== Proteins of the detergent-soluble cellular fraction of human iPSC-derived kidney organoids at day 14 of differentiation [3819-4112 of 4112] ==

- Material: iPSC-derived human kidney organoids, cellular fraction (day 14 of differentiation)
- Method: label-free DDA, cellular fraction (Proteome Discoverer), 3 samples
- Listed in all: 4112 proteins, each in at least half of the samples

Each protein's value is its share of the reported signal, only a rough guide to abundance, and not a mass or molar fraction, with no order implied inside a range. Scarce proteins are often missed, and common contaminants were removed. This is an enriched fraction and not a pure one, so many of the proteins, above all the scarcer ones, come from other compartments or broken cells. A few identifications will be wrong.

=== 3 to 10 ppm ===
- APLP2 Amyloid beta precursor like protein 2	annotated in: cell membrane and nucleus
- C21orf59 prostate cancer upregulated protein 1
- CALCRL Calcitonin gene-related peptide type 1 receptor	annotated in: cell membrane
- CAP2 Adenylyl cyclase-associated protein
- CD248 endosialin
- CDH1 E-cadherin
- GCFC1 cDNA FLJ90561 fis, clone OVARC1001132, weakly similar to GC-RICH SEQUENCE DNA-BINDING FACTOR (GCF)
- GET4 Golgi to ER traffic protein 4 homolog	annotated in: cytoplasm and cytosol
- GPAT3 Glycerol-3-phosphate acyltransferase 3	annotated in: endoplasmic reticulum
- HECTD1 E3 ubiquitin-protein ligase HECTD1
- HPS6 BLOC-2 complex member HPS6	annotated in: microsome membrane and cytoplasm
- KIF23 Kinesin-like protein KIF23	annotated in: nucleus and cytoplasm
- LIPG Endothelial lipase	annotated in: secreted
- NCOR1 Nuclear receptor corepressor 1	annotated in: nucleus
- NME7 Nucleoside diphosphate kinase homolog 7	annotated in: cytoplasm and cytoskeleton
- NOP14
- PCF11 Pre-mRNA cleavage complex 2 protein Pcf11
- PDHA2 Pyruvate dehydrogenase E1 component subunit alpha, testis-specific form, mitochondrial	annotated in: mitochondrion
- PDLIM4 PDZ and LIM domain protein 4	annotated in: cytoplasm and cytoskeleton
- RRS1 Ribosome biogenesis regulatory protein homolog	annotated in: nucleus and nucleolus
- SFN 14-3-3 protein sigma	annotated in: cytoplasm and nucleus
- SLIT1 Slit homolog 1 (Drosophila)
- SPATS2L SPATS2-like protein	annotated in: cytoplasm and nucleus
- SULF1 Uncharacterized protein DKFZp686F13142
- TRMT1 tRNA (guanine(26)-N(2))-dimethyltransferase	annotated in: mitochondrion and nucleus
- VMP1 Vacuole membrane protein 1	annotated in: endoplasmic reticulum and cell membrane
- VWA1 von Willebrand factor A domain-containing protein 1	annotated in: secreted and extracellular space
- ZFP36L2 mRNA decay activator protein ZFP36L2	annotated in: nucleus and cytoplasm
- ZNF148 cDNA, FLJ94931, highly similar to Homo sapiens zinc finger protein 148 (pHZ-52) (ZNF148), mRNA
- ZNF316 Zinc finger protein 316	annotated in: nucleus

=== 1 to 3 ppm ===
- A0A0A0MSC8 Slit homolog 3 protein
- ACSM3 Acyl-coenzyme A synthetase ACSM3, mitochondrial	annotated in: mitochondrion
- ADA Adenosine deaminase isoform 3
- ADAMTS7 A disintegrin and metalloproteinase with thrombospondin motifs 7	annotated in: secreted and extracellular space
- ADO cDNA FLJ45793 fis, clone NT2RI2009233
- AFG2A ATPase family gene 2 protein homolog A	annotated in: cytoplasm and mitochondrion
- AHDC1 Transcription factor Gibbin	annotated in: nucleus and chromosome
- AKAP9 A-kinase anchor protein 9
- ANXA1 Annexin A1	annotated in: nucleus and cytoplasm
- AP1G2 AP-1 complex subunit gamma-like 2	annotated in: Golgi and cytoplasmic vesicle membrane
- ARVCF Armadillo repeat gene deletes in velocardiofacial syndrome
- ASAP1 Arf-GAP with SH3 domain, ANK repeat and PH domain-containing protein 1	annotated in: cytoplasm and membrane
- ATAD2 ATPase family AAA domain-containing protein 2	annotated in: nucleus
- ATAD3B
- ATRN cDNA FLJ58441, highly similar to Attractin
- AURKB cDNA, FLJ95791, highly similar to Homo sapiens aurora kinase B (AURKB), mRNA
- B4GALT4 Beta-1,4-galactosyltransferase 4	annotated in: Golgi and secreted
- BCL7C B-cell CLL/lymphoma 7 protein family member C
- BIRC6 cDNA FLJ13786 fis, clone PLACE4000654, highly similar to Mus musculus ubiquitin conjugating enzyme
- BMP1 Bone morphogenetic protein 1	annotated in: Golgi and secreted
- C17orf75 Protein Njmu-R1	annotated in: Golgi and cytoplasmic vesicle
- C1QTNF4 Complement C1q tumor necrosis factor-related protein 4	annotated in: secreted
- CAMSAP3 Calmodulin-regulated spectrin-associated protein 3	annotated in: cytoplasm and cytoskeleton
- CCDC71L Coiled-coil domain-containing protein 71L
- CCNL2 Cyclin-L2	annotated in: nucleus and nucleoplasm
- CCNT1 cDNA FLJ76043, highly similar to Homo sapiens cyclin T1 (CCNT1), mRNA
- CDC42SE2 CDC42 small effector protein 2	annotated in: cytoplasm and cytoskeleton
- CENPB Major centromere autoantigen B	annotated in: nucleus and chromosome
- CEP78 Centrosomal protein of 78 kDa	annotated in: cytoplasm and cytoskeleton
- CHD2 Chromodomain-helicase-DNA-binding protein 2	annotated in: nucleus
- CLPP ATP-dependent Clp protease proteolytic subunit, mitochondrial	annotated in: mitochondrion
- CLSTN1 cDNA FLJ61580, highly similar to Calsyntenin-1
- COIL Coilin	annotated in: nucleus and cajal body
- COL11A1 Collagen, type XI, alpha 1, isoform CRA_b
- CPNE2 cDNA, FLJ96442, highly similar to Homo sapiens copine II (CPNE2), mRNA
- CRBN Protein cereblon	annotated in: cytoplasm and nucleus
- CTGF Connective tissue growth factor
- CUBN Cubilin	annotated in: apical cell membrane and cell membrane
- CYFIP2 Cytoplasmic FMR1-interacting protein 2
- CYP2S1 Cytochrome P450 2S1	annotated in: endoplasmic reticulum and microsome membrane
- DCAF13 DDB1- and CUL4-associated factor 13
- DDAH1 cDNA FLJ54083, highly similar to NG,NG-dimethylarginine dimethylaminohydrolase 1
- DDR1 Epithelial discoidin domain-containing receptor 1
- DDX28 Probable ATP-dependent RNA helicase DDX28	annotated in: nucleus and mitochondrion
- DIAPH2 DIAPH2 protein
- DKK1 Dickkopf-related protein 1	annotated in: secreted
- DNAJB4 DnaJ homolog subfamily B member 4	annotated in: cytoplasm and cell membrane
- DNTTIP2 Deoxynucleotidyltransferase terminal-interacting protein 2	annotated in: nucleus and nucleolus
- DVL3 Uncharacterized protein
- EBF3 Transcription factor COE3	annotated in: nucleus
- EFEMP1 EGF containing fibulin-like extracellular matrix protein 1 isoform 2
- EGFL7 Epidermal growth factor-like protein 7	annotated in: secreted and extracellular space
- ENDOD1 Endonuclease domain-containing 1 protein	annotated in: secreted
- ENDOG Endonuclease G, mitochondrial	annotated in: mitochondrion
- EPHA2 cDNA FLJ51229, highly similar to Ephrin type-A receptor 2
- ESAM Endothelial cell-selective adhesion molecule	annotated in: cell junction and adherens junction
- FABP3 Fatty acid-binding protein, heart	annotated in: cytoplasm
- FAM120A Constitutive coactivator of PPAR-gamma-like protein 1	annotated in: cytoplasm and cell membrane
- FBN1 Fibrillin-1	annotated in: secreted and extracellular space
- FBXO21 cDNA FLJ90233 fis, clone NT2RM2000514, highly similar to F-box only protein 21
- FGFBP3 Fibroblast growth factor-binding protein 3	annotated in: secreted
- FHL2 Four and a half LIM domains protein 2	annotated in: cytoplasm and nucleus
- FMNL3 Formin-like protein 3	annotated in: cytoplasm and cell membrane
- FOLR1 folate receptor
- GBA2 Non-lysosomal glucosylceramidase
- GCA cDNA FLJ52146, highly similar to Grancalcin
- GCC2 GRIP and coiled-coil domain-containing protein 2	annotated in: cytoplasm and Golgi
- GLYATL1 cDNA FLJ58110, highly similar to Homo sapiens glycine-N-acyltransferase-like 1 (GLYATL1), mRNA
- GNL3L Gnl3l protein
- GOLPH3 cDNA FLJ32982 fis, clone THYMU1000002, highly similar to Golgi phosphoprotein 3
- GPSM1 G-protein-signaling modulator 1	annotated in: cytoplasm and cytosol
- GREB1L GREB1-like protein	annotated in: membrane
- GSTCD Glutathione S-transferase C-terminal domain-containing protein
- GSTM5 Glutathione S-transferase Mu 5	annotated in: cytoplasm
- H1-1 Histone H1.1	annotated in: nucleus and chromosome
- HAUS6 HAUS augmin-like complex subunit 6
- HAUS8 HAUS augmin-like complex subunit 8	annotated in: cytoplasm and cytoskeleton
- HLTF Helicase-like transcription factor
- HOOK3 Protein Hook homolog 3	annotated in: cytoplasm and cytoskeleton
- IFIT5 Interferon-induced protein with tetratricopeptide repeats 5	annotated in: cell projection and ruffle membrane
- IMP3 U3 small nucleolar ribonucleoprotein protein IMP3	annotated in: nucleus and nucleolus
- IQSEC1 cDNA FLJ60491, highly similar to IQ motif and Sec7 domain-containing protein 1
- ITGA4 cDNA FLJ60208, highly similar to Integrin alpha-4
- ITIH5 Inter-alpha-trypsin inhibitor heavy chain H5	annotated in: secreted
- K7ESF4 Uncharacterized protein
- KIF13B kinesin family member 13B, isoform CRA_a
- KYAT1 Kynurenine--oxoglutarate transaminase 1	annotated in: cytoplasm and cytosol
- LDAF1 Lipid droplet assembly factor 1	annotated in: endoplasmic reticulum and lipid droplet
- LLPH Protein LLP homolog	annotated in: nucleus and nucleolus
- LOXL2 Lysyl oxidase-like 2 protein isoform b
- LPCAT2 Lysophosphatidylcholine acyltransferase 2	annotated in: endoplasmic reticulum and Golgi
- LRP2 Glycoprotein receptor gp330/megalin
- LRRC1 cDNA FLJ77590, highly similar to Homo sapiens leucine rich repeat containing 1, mRNA
- LSG1 Large subunit GTPase 1 homolog	annotated in: cytoplasm and endoplasmic reticulum
- LTBP4 Latent-transforming growth factor beta-binding protein 4	annotated in: secreted and extracellular space
- LUZP1 Leucine zipper protein 1	annotated in: cytoplasm and cytoskeleton
- MAGED1 melanoma antigen family D, 1, isoform CRA_a
- MAGI2 Membrane-associated guanylate kinase, WW and PDZ domain-containing protein 2	annotated in: cytoplasm and late endosome
- MAPKAPK5 MAP kinase-activated protein kinase 5	annotated in: cytoplasm and nucleus
- MBNL2 MBNL2 protein
- MEAF6 Chromatin modification-related protein MEAF6	annotated in: nucleus and nucleolus
- MED12 Mediator of RNA polymerase II transcription subunit 12	annotated in: nucleus
- MORC3 cDNA FLJ57931, highly similar to MORC family CW-type zinc finger 3
- MTFR1L Mitochondrial fission regulator 1-like
- MYL9 Myosin regulatory light polypeptide 9	annotated in: cytoplasm and cytoskeleton
- MYLK Myosin light chain kinase, smooth muscle	annotated in: cytoplasm and cell projection
- NCK1 SH2/SH3 adapter protein NCK1	annotated in: cytoplasm and endoplasmic reticulum
- NEDD1 cDNA FLJ75002, highly similar to Homo sapiens, neural cell expressed,developmentally down-regulated gene 1
- NIFK MKI67 FHA domain-interacting nucleolar phosphoprotein	annotated in: nucleus and nucleolus
- NKAP NF-kappa-B-activating protein	annotated in: nucleus
- NKTR Uncharacterized protein DKFZp686F1754
- NLE1 cDNA FLJ58655, highly similar to Notchless homolog 1
- NOL7 U3 small nucleolar RNA-associated protein NOL7	annotated in: nucleus and nucleolus
- NOTCH1 Neurogenic locus notch homolog protein 1	annotated in: cell membrane and late endosome membrane
- NPHS2 Podocin	annotated in: cell membrane and endoplasmic reticulum
- NSMCE1 cDNA, FLJ96768, Homo sapiens non-SMC (structural maintenance of chromosomes)element 1 protein (NSE1), mRNA
- NUDT12 NAD-capped RNA hydrolase NUDT12	annotated in: cytoplasm and peroxisome
- OGDHL 2-oxoglutarate dehydrogenase-like, mitochondrial	annotated in: mitochondrion
- OGFR cDNA FLJ12172 fis, clone MAMMA1000684, highly similar to Opioid growth factor receptor
- OLFML3 Olfactomedin-like protein 3
- OXR1 Oxidation resistance protein 1	annotated in: mitochondrion
- PAK1IP1 p21-activated protein kinase-interacting protein 1	annotated in: nucleus and nucleolus
- PAPSS2 Bifunctional 3'-phosphoadenosine 5'-phosphosulfate synthase 2
- PCDHB2 Protocadherin beta-2	annotated in: cell membrane
- PCDHGA10 Protocadherin gamma-A10	annotated in: cell membrane
- PCIF1 mRNA (2'-O-methyladenosine-N(6)-)-methyltransferase	annotated in: nucleus
- PCOLCE2 cDNA PSEC0172 fis, clone PLACE1011835, highly similar to Procollagen C-endopeptidase enhancer 2
- PCSK5 Proprotein convertase subtilisin/kexin type 5	annotated in: secreted and endomembrane system
- PDIA3P cDNA FLJ53558, highly similar to Protein disulfide-isomerase A3
- PIP4K2A Phosphatidylinositol 5-phosphate 4-kinase type-2 alpha	annotated in: cell membrane and nucleus
- PITPNM1 Membrane-associated phosphatidylinositol transfer protein 1	annotated in: cytoplasm and Golgi
- PKP2 truncated plakophilin-2
- PLK1 Serine/threonine-protein kinase PLK
- POGK cDNA FLJ58794, highly similar to Pogo transposable element with KRAB domain
- POLE DNA polymerase epsilon catalytic subunit A	annotated in: nucleus
- POLRMT cDNA FLJ58806, highly similar to DNA-directed RNA polymerase, mitochondrial
- POP4 Ribonuclease P protein subunit p29	annotated in: nucleus and nucleolus
- PPP1R21 Protein phosphatase 1 regulatory subunit 21	annotated in: early endosome
- PPP1R9B Neurabin-2	annotated in: cytoplasm and cytoskeleton
- PPP2R1B Serine/threonine-protein phosphatase 2A 65 kDa regulatory subunit A beta isoform
- PRIM2 DNA primase large subunit
- PRKD3 Serine/threonine-protein kinase D3	annotated in: cytoplasm and membrane
- PUS1 tRNA pseudouridine synthase
- RAP2C Ras-related protein Rap-2c	annotated in: cytoplasm and recycling endosome membrane
- RASSF8 Ras association domain-containing protein 8
- RBM6 cDNA FLJ76888, highly similar to Homo sapiens RNA binding motif protein 6 (RBM6), mRNA
- RBM7 RNA binding motif protein 7, isoform CRA_c
- RBMXL1
- RCOR1 REST corepressor 1	annotated in: nucleus
- REL cDNA FLJ59223, highly similar to C-Rel proto-oncogene protein
- REPS1 RalBP1-associated Eps domain-containing protein 1	annotated in: membrane and clathrin-coated pit
- RIPK1 Receptor-interacting serine/threonine-protein kinase 1	annotated in: cytoplasm and cell membrane
- RNASEH2A ribonuclease
- ROBO2 roundabout homolog 2
- RPAP1 RNA polymerase II-associated protein 1	annotated in: nucleus
- RPP25L Ribonuclease P protein subunit p25-like protein	annotated in: nucleus
- RRP7A Ribosomal RNA-processing protein 7 homolog A	annotated in: nucleus and nucleolus
- RRP8 Ribosomal RNA-processing protein 8	annotated in: nucleus and nucleolus
- S100A10 Protein S100-A10
- SEMA3F Semaphorin-3F
- SENP1 Sentrin-specific protease 1	annotated in: nucleus and cytoplasm
- SEPHS2 cDNA FLJ34684 fis, clone LIVER2005527, highly similar to SELENIDE,WATER DIKINASE 2
- SF3B5 Splicing factor 3B subunit 5	annotated in: nucleus
- SLC27A2 Long-chain fatty acid transport protein 2	annotated in: endoplasmic reticulum and peroxisome
- SMIM1 Small integral membrane protein 1	annotated in: cell membrane
- SNX4 Sorting nexin-4	annotated in: early endosome membrane
- SPATA20 Spermatogenesis-associated protein 20
- SPIN2B Spindlin-2B	annotated in: nucleus
- SRCAP Helicase SRCAP
- SRSF12 Serine/arginine-rich splicing factor 12	annotated in: nucleus
- STK11IP Serine/threonine-protein kinase 11-interacting protein	annotated in: cytoplasm
- STRIP1
- SYNPO SYNPO protein
- TARBP2 Tar (HIV-1) RNA binding protein 2, isoform CRA_b
- TCEA2 transcription elongation factor A protein 2
- TCEB3 Elongin-A
- THBS3 Thrombospondin 3
- TMF1 cDNA FLJ51280, highly similar to TATA element modulatory factor
- TNPO2 cDNA FLJ54538, highly similar to Transportin-2
- TOR2A Torsin-2A	annotated in: endoplasmic reticulum
- TPM2 Tropomyosin beta chain
- TRAPPC8 trafficking protein particle complex subunit 8
- TRIM56 E3 ubiquitin-protein ligase TRIM56	annotated in: cytoplasm
- TRIP6 Opa-interacting protein OIP1
- TRMT2A tRNA (uracil-5-)-methyltransferase homolog A	annotated in: cytoplasm and cytosol
- TSEN34 tRNA-splicing endonuclease subunit sen34
- TXNDC16 Thioredoxin domain-containing protein 16	annotated in: secreted and endoplasmic reticulum
- UBC Polyubiquitin-C
- UGGT2 UDP-glucose:glycoprotein glucosyltransferase 2	annotated in: endoplasmic reticulum
- UGT8 2-hydroxyacylsphingosine 1-beta-galactosyltransferase	annotated in: membrane and endoplasmic reticulum
- UNK RING finger protein unkempt homolog	annotated in: cytoplasm
- UPF3B Regulator of nonsense transcripts 3B	annotated in: nucleus and cytoplasm
- VWA2 von Willebrand factor A domain-containing protein 2	annotated in: secreted
- WDR4 tRNA (guanine-N(7)-)-methyltransferase non-catalytic subunit WDR4	annotated in: nucleus and chromosome
- WDR59 GATOR2 complex protein WDR59	annotated in: lysosome
- WDR6 WD repeat-containing protein 6
- WDR76 WD repeat-containing protein 76
- WDR91 WD repeat-containing protein 91	annotated in: early endosome membrane and late endosome membrane
- ZCCHC9 Zinc finger CCHC domain-containing protein 9	annotated in: nucleus and nucleolus
- ZFP64 Zinc finger protein 64	annotated in: nucleus
- ZKSCAN1 Zinc finger protein with KRAB and SCAN domains 1
- ZNF121 cDNA FLJ59039, highly similar to Homo sapiens zinc finger protein 121 (ZNF121), mRNA
- ZNF445 Zinc finger protein 445	annotated in: nucleus
- ZNF460 cDNA FLJ76922, highly similar to Homo sapiens zinc finger protein 272 (ZNF272), mRNA
- ZNF48 Zinc finger protein 48	annotated in: nucleus
- ZNF512B Zinc finger protein 512B	annotated in: nucleus

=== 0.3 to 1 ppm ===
- A0A0A0MRL6 Actin-binding LIM protein 1
- AATF Protein AATF	annotated in: nucleus and nucleolus
- ACP3 Prostatic acid phosphatase	annotated in: secreted and cell membrane
- ACTG1 epididymis luminal protein 176
- ADAMTS3 A disintegrin and metalloproteinase with thrombospondin motifs 3	annotated in: secreted and extracellular space
- ANKHD1 Ankyrin repeat and KH domain-containing protein 1
- APOBEC3D DNA dC->dU-editing enzyme APOBEC-3D	annotated in: cytoplasm and p-body
- ARHGAP28 Rho GTPase-activating protein 28
- ARRB2 Beta-arrestin-2
- BAG5 BAG family molecular chaperone regulator 5
- BRPF3 Bromodomain and PHD finger-containing protein 3
- CCDC132 CCDC132 protein
- CDCA7L cDNA FLJ76447, highly similar to Homo sapiens cell division cycle associated 7-like (CDCA7L), mRNA
- CENPC Centromere protein C	annotated in: nucleus and chromosome
- CGN Cingulin	annotated in: cell junction and tight junction
- CLIC5 Chloride intracellular channel protein 5	annotated in: cytoplasm and cytoskeleton
- CREBBP CREB-binding protein	annotated in: cytoplasm and nucleus
- D7PBN3 ESRP1/RAF1 fusion protein
- D7RF68 AGTRAP-BRAF fusion protein
- DCHS1 Protocadherin-16	annotated in: cell membrane
- DCUN1D4 DCN1-like protein
- DSCR3 cDNA FLJ59969, highly similar to Down syndrome critical region protein 3
- DUS2 cDNA FLJ52317, highly similar to tRNA-dihydrouridine synthase 2-like
- ESF1 ESF1 homolog	annotated in: nucleus and nucleolus
- F5H070 Lysine-specific demethylase 3A
- FNBP4 formin binding protein 4, isoform CRA_d
- FYN Tyrosine-protein kinase Fyn	annotated in: cytoplasm and nucleus
- HAPLN3 Hyaluronan and proteoglycan link protein 3
- HOXB9 Homeobox protein Hox-B9	annotated in: nucleus
- HOXD8 Homeobox protein Hox-D8
- HS3ST3A1 Heparan sulfate glucosamine 3-O-sulfotransferase 3A1	annotated in: Golgi
- KIF5C Kinesin heavy chain isoform 5C	annotated in: cytoplasm and cytoskeleton
- L1TD1 LINE-1 type transposase domain-containing protein 1
- MICALL1 MICAL-like protein 1	annotated in: recycling endosome membrane and late endosome membrane
- NFKB2 Nuclear factor NF-kappa-B p100 subunit	annotated in: nucleus and cytoplasm
- NIN ninein
- OAF Out at first protein homolog
- PGK2 Phosphoglycerate kinase 2	annotated in: cytoplasm
- PKP4 Plakophilin-4	annotated in: cell junction and desmosome
- PMM2 phosphomannomutase
- PPP6R2 Serine/threonine-protein phosphatase 6 regulatory subunit 2	annotated in: cytoplasm
- PRODH Proline dehydrogenase 1, mitochondrial	annotated in: mitochondrion
- RAB25 Ras-related protein Rab-25	annotated in: cell membrane and cytoplasmic vesicle
- RBPMS HCG2043421, isoform CRA_c
- RPF1 Ribosome production factor 1	annotated in: nucleus and nucleolus
- RSL24D1 Probable ribosome biogenesis protein RLP24	annotated in: nucleus and nucleolus
- SLC4A4 Electrogenic sodium bicarbonate cotransporter 1	annotated in: basolateral cell membrane and cell membrane
- SMOC1 SPARC-related modular calcium-binding protein 1	annotated in: secreted and extracellular space
- STX8 Syntaxin-8	annotated in: membrane
- TONSL Tonsoku-like protein	annotated in: nucleus and chromosome
- TRAPPC10 Trafficking protein particle complex subunit 10	annotated in: Golgi
- WDR74 WD repeat-containing protein 74	annotated in: nucleus and nucleolus
- ZNF281 cDNA FLJ14378 fis, clone HEMBA1001804, highly similar to Zinc finger protein 281

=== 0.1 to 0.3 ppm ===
- BOD1 Biorientation of chromosomes in cell division protein 1	annotated in: cytoplasm and cytoskeleton
- MAOB Amine oxidase [flavin-containing] B	annotated in: mitochondrion
- MMP11 Stromelysin-3	annotated in: secreted and extracellular space
- PBLD Phenazine biosynthesis-like domain-containing protein
- RASA4 RAS p21 protein activator 4